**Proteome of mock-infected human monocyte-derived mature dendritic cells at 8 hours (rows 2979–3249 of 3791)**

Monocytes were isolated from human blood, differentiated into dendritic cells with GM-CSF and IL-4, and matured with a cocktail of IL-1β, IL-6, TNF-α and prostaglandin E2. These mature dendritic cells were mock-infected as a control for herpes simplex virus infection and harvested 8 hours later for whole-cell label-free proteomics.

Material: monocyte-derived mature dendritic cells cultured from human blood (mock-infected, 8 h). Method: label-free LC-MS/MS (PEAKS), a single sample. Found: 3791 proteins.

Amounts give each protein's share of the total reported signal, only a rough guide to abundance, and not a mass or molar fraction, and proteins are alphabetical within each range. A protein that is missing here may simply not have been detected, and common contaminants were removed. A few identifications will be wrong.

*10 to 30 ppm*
gene	accession	description
AAR2	A2A2Q9	Protein AAR2 homolog
ACOT8	H7C5A7	Acyl-coenzyme A thioesterase 8
AGAP3	Q96P47	Arf-GAP with GTPase, ANK repeat and PH domain-containing protein 3
ANKRD13A	Q8IZ07	Ankyrin repeat domain-containing protein 13A
AP5S1	Q9NUS5	AP-5 complex subunit sigma-1
ARMC8	Q8IUR7	Armadillo repeat-containing protein 8
ASCC3	Q8N3C0	Activating signal cointegrator 1 complex subunit 3
ATP13A3	Q9H7F0	Polyamine-transporting ATPase 13A3
ATP2C1	H0Y9V7	Calcium-transporting ATPase type 2C member 1
AVL9	Q8NBF6	Late secretory pathway protein AVL9 homolog
BLTP3B	A0JNW5	Bridge-like lipid transfer protein family member 3B
CASP9	Q5JRU2	Caspase-9
CD2BP2	O95400	CD2 antigen cytoplasmic tail-binding protein 2
CDC42EP4	Q9H3Q1	Cdc42 effector protein 4
CDIPT	B3KY94	CDP-diacylglycerol--inositol 3-phosphatidyltransferase
CETN2	P41208	Centrin-2
CFLAR	O15519	CASP8 and FADD-like apoptosis regulator
CLCC1	Q96S66	Chloride channel CLIC-like protein 1
COG6	Q9Y2V7	Conserved oligomeric Golgi complex subunit 6
COG7	P83436	Conserved oligomeric Golgi complex subunit 7
CORO7	P57737	Coronin-7
CRTAP	C9JP16	Cartilage-associated protein
CRTC2	Q53ET0	CREB-regulated transcription coactivator 2
DCAF7	P61962	DDB1- and CUL4-associated factor 7
DDX21	Q9NR30	Nucleolar RNA helicase 2
DHX16	O60231	Pre-mRNA-splicing factor ATP-dependent RNA helicase DHX16
DHX38	Q92620	Pre-mRNA-splicing factor ATP-dependent RNA helicase PRP16
DNAJC21	Q5F1R6	DnaJ homolog subfamily C member 21
ECE1	B4DKB2	Endothelin-converting enzyme 1
ECI2	O75521	Enoyl-CoA delta isomerase 2
EMC2	Q15006	ER membrane protein complex subunit 2
ENDOD1	O94919	Endonuclease domain-containing 1 protein
ERAP2	Q6P179	Endoplasmic reticulum aminopeptidase 2
FLOT1	O75955	Flotillin-1
FRMD8	Q9BZ67	FERM domain-containing protein 8
FYB1	O15117	FYN-binding protein 1
GATM	P50440	Glycine amidinotransferase, mitochondrial
GOLGB1	Q14789	Golgin subfamily B member 1
GUK1	B1ANG9	Guanylate kinase
H2BC26	Q8N257	Histone H2B type 3-B
HS2ST1	Q7LGA3	Heparan sulfate 2-O-sulfotransferase 1
IFT27	F5GZ09	Intraflagellar transport protein 27 homolog
KCNQ1	P51787	Potassium voltage-gated channel subfamily KQT member 1
KIAA0513	O60268	Uncharacterized protein KIAA0513
LEMD3	Q9Y2U8	Inner nuclear membrane protein Man1
LRP1	Q07954	Prolow-density lipoprotein receptor-related protein 1
MAN1B1	Q9UKM7	Endoplasmic reticulum mannosyl-oligosaccharide 1,2-alpha-mannosidase
MAPK3	P27361	Mitogen-activated protein kinase 3
MAPRE2	Q15555	Microtubule-associated protein RP/EB family member 2
MBD2	Q9UBB5	Methyl-CpG-binding domain protein 2
MIX23	Q4VC31	Protein MIX23
MKRN1	Q9UHC7	E3 ubiquitin-protein ligase makorin-1
MLST8	A0A0A0MR05	Target of rapamycin complex subunit LST8
MPI	P34949	Mannose-6-phosphate isomerase
MRPL1	Q9BYD6	Large ribosomal subunit protein uL1m
MRPL38	Q96DV4	Large ribosomal subunit protein mL38
MRPL45	A0A087X2D5	39S ribosomal protein L45 mitochondrial
MRPS18B	Q9Y676	Small ribosomal subunit protein mS40
MRPS22	P82650	Small ribosomal subunit protein mS22
MRPS30	Q9NP92	Large ribosomal subunit protein mL65
MTHFS	A0A0U1RQM3	5-formyltetrahydrofolate cyclo-ligase
MYCBP2	O75592	E3 ubiquitin-protein ligase MYCBP2
NAIP	A0A0G2JNC7	Baculoviral IAP repeat-containing protein 1
NCOA7	Q8NI08	Nuclear receptor coactivator 7
NDUFA12	Q9UI09	NADH dehydrogenase [ubiquinone] 1 alpha subcomplex subunit 12
NEDD1	Q8NHV4	Protein NEDD1
NFXL1	Q6ZNB6	NF-X1-type zinc finger protein NFXL1
NLN	Q9BYT8	Neurolysin, mitochondrial
NOTCH2	Q04721	Neurogenic locus notch homolog protein 2
NT5DC1	Q5TFE4	5'-nucleotidase domain-containing protein 1
NUP43	Q8NFH3	Nucleoporin Nup43
NXF1	Q9UBU9	Nuclear RNA export factor 1
OAS1	P00973	2'-5'-oligoadenylate synthase 1
ORM2	P19652	Alpha-1-acid glycoprotein 2
OSBPL3	Q9H4L5	Oxysterol-binding protein-related protein 3
OXA1L	S4R3Q9	Mitochondrial inner membrane protein OXA1L
PCLO	Q9Y6V0	Protein piccolo
PCM1	Q15154	Pericentriolar material 1 protein
PDLIM2	Q96JY6	PDZ and LIM domain protein 2
PDPR	Q8NCN5	Pyruvate dehydrogenase phosphatase regulatory subunit, mitochondrial
PGGT1B	P53609	Geranylgeranyl transferase type-1 subunit beta
PHKB	Q93100	Phosphorylase b kinase regulatory subunit beta
PLEKHA2	Q9HB19	Pleckstrin homology domain-containing family A member 2
PLEKHF2	Q9H8W4	Pleckstrin homology domain-containing family F member 2
PLGRKT	Q9HBL7	Plasminogen receptor (KT)
POP1	Q99575	Ribonucleases P/MRP protein subunit POP1
PPP2R5E	Q16537	Serine/threonine-protein phosphatase 2A 56 kDa regulatory subunit epsilon isoform
PRPSAP1	Q14558	Phosphoribosyl pyrophosphate synthase-associated protein 1
PTDSS1	P48651	Phosphatidylserine synthase 1
RBM10	P98175	RNA-binding protein 10
RBM26	Q5T8P6	RNA-binding protein 26
RILP	Q96NA2	Rab-interacting lysosomal protein
RNF31	Q96EP0	E3 ubiquitin-protein ligase RNF31
RPTOR	Q8N122	Regulatory-associated protein of mTOR
RTN1	Q16799	Reticulon-1
RTN2	O75298	Reticulon-2
RUNX1	Q01196	Runt-related transcription factor 1
SERPINH1	P50454	Serpin H1
SGSH	P51688	N-sulphoglucosamine sulphohydrolase
SIRT2	Q8IXJ6	NAD-dependent protein deacetylase sirtuin-2
SRSF10	O75494	Serine/arginine-rich splicing factor 10
STX3	A0A0J9YW33	Syntaxin-3
SURF1	Q15526	Surfeit locus protein 1
SYVN1	Q86TM6	E3 ubiquitin-protein ligase synoviolin
TAPBPL	Q9BX59	Tapasin-related protein
TAPT1	Q6NXT6	Transmembrane anterior posterior transformation protein 1 homolog
TBC1D24	Q9ULP9	TBC1 domain family member 24
TFIP11	Q9UBB9	Tuftelin-interacting protein 11
THOC5	Q13769	THO complex subunit 5
TLE1	Q04724	Transducin-like enhancer protein 1
TMCC3	G3V207	Transmembrane and coiled-coil domain family 3 isoform CRA_c
TMED4	Q7Z7H5	Transmembrane emp24 domain-containing protein 4
TNFAIP3	P21580	Tumor necrosis factor alpha-induced protein 3
TNIP2	Q8NFZ5	TNFAIP3-interacting protein 2
TRAF2	Q12933	TNF receptor-associated factor 2
TRAPPC9	Q96Q05	Trafficking protein particle complex subunit 9
TRHDE	Q9UKU6	Thyrotropin-releasing hormone-degrading ectoenzyme
TRIM4	Q9C037	E3 ubiquitin-protein ligase TRIM4
TRMT10C	Q7L0Y3	tRNA methyltransferase 10 homolog C
TXNL4A	P83876	Thioredoxin-like protein 4A
UBE2J1	Q9Y385	Ubiquitin-conjugating enzyme E2 J1
UCHL1	P09936	Ubiquitin carboxyl-terminal hydrolase isozyme L1
UNC93B1	Q9H1C4	Protein unc-93 homolog B1
USP11	P51784	Ubiquitin carboxyl-terminal hydrolase 11
WDR13	Q9H1Z4	WD repeat-containing protein 13
WDR18	U3KQC1	WD repeat-containing protein 18
WDR45B	Q5MNZ6	WD repeat domain phosphoinositide-interacting protein 3
XRN1	Q8IZH2	5'-3' exoribonuclease 1
ZNF326	Q5BKZ1	DBIRD complex subunit ZNF326

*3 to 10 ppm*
gene	accession	protein	matched species
A0A1B0GVI7	A0A1B0GVI7	Aryl hydrocarbon receptor	Homo sapiens
AAGAB	Q6PD74	Alpha- and gamma-adaptin-binding protein p34	Homo sapiens
AAK1	Q2M2I8	AP2-associated protein kinase 1	Homo sapiens
ACYP1	G3V2U7	Acylphosphatase	Homo sapiens
AGL	P35573	Glycogen debranching enzyme	Homo sapiens
ANO10	Q9NW15	Anoctamin-10	Homo sapiens
AP5B1	Q2VPB7	AP-5 complex subunit beta-1	Homo sapiens
APOO	H7C1U8	MICOS complex subunit	Homo sapiens
ASH2L	F5H8F7	Set1/Ash2 histone methyltransferase complex subunit ASH2	Homo sapiens
ASPSCR1	Q9BZE9	Tether containing UBX domain for GLUT4	Homo sapiens
ATP11B	Q9Y2G3	Phospholipid-transporting ATPase IF	Homo sapiens
ATXN2	Q99700	Ataxin-2	Homo sapiens
B3GLCT	Q6Y288	Beta-1,3-glucosyltransferase	Homo sapiens
BCCIP	Q9P287	BRCA2 and CDKN1A-interacting protein	Homo sapiens
BIRC3	Q13489	Baculoviral IAP repeat-containing protein 3	Homo sapiens
BZW2	E7ETZ4	Basic leucine zipper and W2 domain-containing protein 2	Homo sapiens
CD74	P04233	HLA class II histocompatibility antigen gamma chain	Homo sapiens
CDK9	P50750	Cyclin-dependent kinase 9	Homo sapiens
CEP135	Q66GS9	Centrosomal protein of 135 kDa	Homo sapiens
CHMP3	Q9Y3E7	Charged multivesicular body protein 3	Homo sapiens
CLPTM1L	G5E9Z2	Cisplatin resistance related protein CRR9p isoform CRA_c	Homo sapiens
CNOT3	H0Y5X7	CCR4-NOT transcription complex subunit 3	Homo sapiens
COG1	Q8WTW3	Conserved oligomeric Golgi complex subunit 1	Homo sapiens
COPS7A	Q9UBW8	COP9 signalosome complex subunit 7a	Homo sapiens
CPM	P14384	Carboxypeptidase M	Homo sapiens
CPQ	Q9Y646	Carboxypeptidase Q	Homo sapiens
CPSF4	C9JEV9	Cleavage and polyadenylation-specificity factor subunit 4	Homo sapiens
CRYL1	Q9Y2S2	Lambda-crystallin homolog	Homo sapiens
CSNK1D	P48730	Casein kinase I isoform delta	Homo sapiens
CSTF1	Q05048	Cleavage stimulation factor subunit 1	Homo sapiens
CTBS	Q01459	Di-N-acetylchitobiase	Homo sapiens
CTTNBP2NL	Q9P2B4	CTTNBP2 N-terminal-like protein	Homo sapiens
CYP51A1	Q16850	Lanosterol 14-alpha demethylase	Homo sapiens
DAB2	P98082	Disabled homolog 2	Homo sapiens
DCAF6	Q58WW2	DDB1- and CUL4-associated factor 6	Homo sapiens
DICER1	Q9UPY3	Endoribonuclease Dicer	Homo sapiens
DOK3	D6RC22	Docking protein 3	Homo sapiens
DPYD	Q12882	Dihydropyrimidine dehydrogenase [NADP(+)]	Homo sapiens
EDC3	Q96F86	Enhancer of mRNA-decapping protein 3	Homo sapiens
EEFSEC	P57772	Selenocysteine-specific elongation factor	Homo sapiens
ELMSAN1	A0A1C7CYX1	ELM2 and SANT domain-containing protein 1	Homo sapiens
EPB41L1	Q9H4G0	Band 4.1-like protein 1	Homo sapiens
EXOC8	Q8IYI6	Exocyst complex component 8	Homo sapiens
EXOSC10	Q01780	Exosome complex component 10	Homo sapiens
EXOSC9	D6RIY6	Exosome complex component RRP45	Homo sapiens
FCGRT	P55899	IgG receptor FcRn large subunit p51	Homo sapiens
FCHO2	Q0JRZ9	F-BAR domain only protein 2	Homo sapiens
FHL1	Q5JXI8	Four and a half LIM domains protein 1	Homo sapiens
FNDC3A	Q9Y2H6	Fibronectin type-III domain-containing protein 3A	Homo sapiens
FPGT	O14772	Fucose-1-phosphate guanylyltransferase	Homo sapiens
GALNS	P34059	N-acetylgalactosamine-6-sulfatase	Homo sapiens
GLYR1	K7EMM8	Putative oxidoreductase GLYR1	Homo sapiens
GNL1	P36915	Guanine nucleotide-binding protein-like 1	Homo sapiens
GPCPD1	Q9NPB8	Glycerophosphocholine phosphodiesterase GPCPD1	Homo sapiens
GTF2E2	P29084	Transcription initiation factor IIE subunit beta	Homo sapiens
GTF3C5	Q9Y5Q8	General transcription factor 3C polypeptide 5	Homo sapiens
H0Y626	H0Y626	RING-type E3 ubiquitin transferase	Homo sapiens
HK1	P19367	Hexokinase-1	Homo sapiens
ICOSLG	K4DIA0	ICOS ligand	Homo sapiens
IFIT3	O14879	Interferon-induced protein with tetratricopeptide repeats 3	Homo sapiens
IFIT5	Q13325	Interferon-induced protein with tetratricopeptide repeats 5	Homo sapiens
IPO11	Q9UI26	Importin-11	Homo sapiens
IRAK4	Q9NWZ3	Interleukin-1 receptor-associated kinase 4	Homo sapiens
ITGAV	P06756	Integrin alpha-V	Homo sapiens
KIF1B	A0A087WWA3	Kinesin-like protein KIF1B	Homo sapiens
LARS2	E9PHM2	Probable leucine--tRNA ligase mitochondrial	Homo sapiens
LEO1	Q8WVC0	RNA polymerase-associated protein LEO1	Homo sapiens
LNPK	Q9C0E8	Endoplasmic reticulum junction formation protein lunapark	Homo sapiens
LRRC57	H3BSW0	Leucine-rich repeat-containing protein 57	Homo sapiens
LRSAM1	Q6UWE0	E3 ubiquitin-protein ligase LRSAM1	Homo sapiens
MAPKBP1	O60336	Mitogen-activated protein kinase-binding protein 1	Homo sapiens
MON1B	Q7L1V2	Vacuolar fusion protein MON1 homolog B	Homo sapiens
MRPL24	Q96A35	Large ribosomal subunit protein uL24m	Homo sapiens
MRPL3	E9PF06	39S ribosomal protein L3 mitochondrial	Homo sapiens
MRPL44	Q9H9J2	Large ribosomal subunit protein mL44	Homo sapiens
MRPL9	Q9BYD2	Large ribosomal subunit protein bL9m	Homo sapiens
MTFR1L	Q9H019	Mitochondrial fission regulator 1-like	Homo sapiens
MVK	F5H8H2	Mevalonate kinase	Homo sapiens
NAA25	Q14CX7	N-alpha-acetyltransferase 25, NatB auxiliary subunit	Homo sapiens
NACA4P	Q9BZK3	Putative nascent polypeptide-associated complex subunit alpha-like protein	Homo sapiens
NACC1	Q96RE7	Nucleus accumbens-associated protein 1	Homo sapiens
NBAS	A2RRP1	NBAS subunit of NRZ tethering complex	Homo sapiens
NMD3	Q96D46	60S ribosomal export protein NMD3	Homo sapiens
NRP1	E9PEP6	Neuropilin	Homo sapiens
NUP153	P49790	Nuclear pore complex protein Nup153	Homo sapiens
NUP188	Q5SRE5	Nucleoporin NUP188	Homo sapiens
PAPOLA	P51003	Poly(A) polymerase alpha	Homo sapiens
PCCA	P05165	Propionyl-CoA carboxylase alpha chain, mitochondrial	Homo sapiens
PCYOX1L	Q8NBM8	Prenylcysteine oxidase 1-like	Homo sapiens
PELP1	C9JFV4	Proline- glutamic acid- and leucine-rich protein 1	Homo sapiens
PEX11B	O96011	Peroxisomal membrane protein 11B	Homo sapiens
PGAM5	Q96HS1	Serine/threonine-protein phosphatase PGAM5, mitochondrial	Homo sapiens
PIP4K2B	P78356	Phosphatidylinositol 5-phosphate 4-kinase type-2 beta	Homo sapiens
PIP5K1C	O60331	Phosphatidylinositol 4-phosphate 5-kinase type-1 gamma	Homo sapiens
PIPSL	A2A3N6	Putative PIP5K1A and PSMD4-like protein	Homo sapiens
PLD2	O14939	Phospholipase D2	Homo sapiens
POU2F1	A0A0C4DG88	POU domain protein	Homo sapiens
PPIE	E9PKY5	Peptidyl-prolyl cis-trans isomerase	Homo sapiens
PPIH	O43447	Peptidyl-prolyl cis-trans isomerase H	Homo sapiens
PPP3CA	Q08209	Protein phosphatase 3 catalytic subunit alpha	Homo sapiens
PPP4R1	Q8TF05	Serine/threonine-protein phosphatase 4 regulatory subunit 1	Homo sapiens
PSD3	Q9NYI0	PH and SEC7 domain-containing protein 3	Homo sapiens
PUM1	H0YEH2	Pumilio homolog 1	Homo sapiens
RAB29	O14966	Ras-related protein Rab-7L1	Homo sapiens
RALBP1	Q15311	RalA-binding protein 1	Homo sapiens
RAP2A	P10114	Ras-related protein Rap-2a	Homo sapiens
RASA1	P20936	Ras GTPase-activating protein 1	Homo sapiens
RIMOC1	A6NDU8	RAB7A-interacting MON1-CCZ1 complex subunit 1	Homo sapiens
RIR2	P10224	Ribonucleoside-diphosphate reductase small subunit	Human herpesvirus 1
RNF20	Q5VTR2	E3 ubiquitin-protein ligase BRE1A	Homo sapiens
RTF1	Q92541	RNA polymerase-associated protein RTF1 homolog	Homo sapiens
RUBCN	Q92622	Run domain Beclin-1-interacting and cysteine-rich domain-containing protein	Homo sapiens
SIGLEC7	Q9Y286	Sialic acid-binding Ig-like lectin 7	Homo sapiens
SIPA1	Q96FS4	Signal-induced proliferation-associated protein 1	Homo sapiens
SLC7A5	Q01650	Large neutral amino acids transporter small subunit 1	Homo sapiens
SMCHD1	A6NHR9	Structural maintenance of chromosomes flexible hinge domain-containing protein 1	Homo sapiens
SMG1	Q96Q15	Serine/threonine-protein kinase SMG1	Homo sapiens
SRA1	Q9HD15	Steroid receptor RNA activator 1	Homo sapiens
SRPK2	P78362	SRSF protein kinase 2	Homo sapiens
STAT2	P52630	Signal transducer and activator of transcription 2	Homo sapiens
THOC2	A0A0C4DG98	THO complex subunit 2	Homo sapiens
THOC6	Q86W42	THO complex subunit 6	Homo sapiens
TLE3	H0YNT2	Transducin-like enhancer protein 3	Homo sapiens
TMEM222	Q9H0R3	Transmembrane protein 222	Homo sapiens
TOR2A	Q5JU69	Torsin-2A	Homo sapiens
TOR4A	Q9NXH8	Torsin-4A	Homo sapiens
TRABD	Q9H4I3	TraB domain-containing protein	Homo sapiens
TRIM56	Q9BRZ2	E3 ubiquitin-protein ligase TRIM56	Homo sapiens
UBE2E1	C9J2P0	Ubiquitin-conjugating enzyme E2 E1	Homo sapiens
UBE4B	O95155	Ubiquitin conjugation factor E4 B	Homo sapiens
UBL5	Q9BZL1	Ubiquitin-like protein 5	Homo sapiens
USP25	Q9UHP3	Ubiquitin carboxyl-terminal hydrolase 25	Homo sapiens
VPS52	Q8N1B4	Vacuolar protein sorting-associated protein 52 homolog	Homo sapiens
WDR33	Q9C0J8	pre-mRNA 3' end processing protein WDR33	Homo sapiens
WDR6	Q9NNW5	tRNA (34-2'-O)-methyltransferase regulator WDR6	Homo sapiens
WDR82	Q6UXN9	WD repeat-containing protein 82	Homo sapiens
XRCC4	Q13426	DNA repair protein XRCC4	Homo sapiens
YY1	P25490	Transcriptional repressor protein YY1	Homo sapiens
ZC3H15	Q8WU90	Zinc finger CCCH domain-containing protein 15	Homo sapiens
ZNF185	H0Y704	Zinc finger protein 185	Homo sapiens
ZNF330	Q9Y3S2	Zinc finger protein 330	Homo sapiens
ZNRF2	Q8NHG8	E3 ubiquitin-protein ligase ZNRF2	Homo sapiens